**BLI1 – Biogenesis of lysosome-related organelles complex 1 subunit BLI1, Saccharomyces cerevisiae**

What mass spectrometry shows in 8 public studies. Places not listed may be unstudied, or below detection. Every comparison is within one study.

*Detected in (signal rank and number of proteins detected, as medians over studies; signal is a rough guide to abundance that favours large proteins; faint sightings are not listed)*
colonies; rank 1100 of 2500 (1 study)
cultured cells; rank 2500 of 3700 (4 studies, 1700 to 2500)

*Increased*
oleate vs glucose as carbon source [whole cells of Saccharomyces cerevisiae strain BY4741]: 2x (n=4)

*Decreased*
spe1 deletion vs wild type, both under 6 h nitrogen starvation [Saccharomyces cerevisiae BY4741 yeast cells]: quantified only in wild type (n=4)
atg13 pho81 double deletion vs wild type, both under nitrogen starvation [Saccharomyces cerevisiae W303-derived yeast cells]: 1.6x (n=3)

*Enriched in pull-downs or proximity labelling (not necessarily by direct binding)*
eGFP-Atg8 pull-down vs untagged control [anti-GFP pull-downs from rapamycin-treated Saccharomyces cerevisiae cells]: 2.1x (n=4)